## LOC121108888 (Cytochrome c oxidase subunit 6B1) in Gallus gallus

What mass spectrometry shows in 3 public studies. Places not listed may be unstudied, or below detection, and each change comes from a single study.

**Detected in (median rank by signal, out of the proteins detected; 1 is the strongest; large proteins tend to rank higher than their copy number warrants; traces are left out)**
- liver	no. 140 of 5300 (1 study)
- brain	no. 260 of 6300 (1 study)
- DT40 cells	no. 1300 of 4100 (1 study)